## Liver proteins changed by 24 weeks of sorafenib in cynomolgus monkeys with non-alcoholic steatohepatitis

Adult cynomolgus macaques with non-alcoholic steatohepatitis received either sorafenib or vehicle for 24 weeks, and their livers were compared. Sorafenib is an oral multikinase inhibitor that blocks RAF kinases and receptor tyrosine kinases such as VEGFR and PDGFR, and is used clinically against liver and kidney cancers. Each sample comes from a separate animal, so differences between individual monkeys add to the variation.

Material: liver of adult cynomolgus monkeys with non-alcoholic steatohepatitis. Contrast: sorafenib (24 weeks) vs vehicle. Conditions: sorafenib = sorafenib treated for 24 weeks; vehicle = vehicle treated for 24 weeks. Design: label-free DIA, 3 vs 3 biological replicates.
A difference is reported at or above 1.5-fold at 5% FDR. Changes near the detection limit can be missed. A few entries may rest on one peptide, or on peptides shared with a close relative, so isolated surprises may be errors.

Of 4128 proteins compared, 3 were higher and none lower in “sorafenib” than in “vehicle”.

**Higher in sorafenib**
Gene or accession	Name	Fold change	Same direction in
A0A2K5VNJ1	Farnesyl pyrophosphate synthase	12x	3/3
EGM_15024	3-hydroxy-3-methylglutaryl coenzyme A synthase	9.4x	3/3
ACSS2	Uncharacterized protein	7.5x	3/3

Three of the proteins higher after sorafenib belong to sterol and acetyl-CoA metabolism: farnesyl pyrophosphate synthase and HMG-CoA synthase are enzymes of the mevalonate pathway to cholesterol, and ACSS2 makes cytosolic acetyl-CoA from acetate. All three are classic targets of the SREBP transcription factors, pointing to activation of hepatic cholesterol synthesis.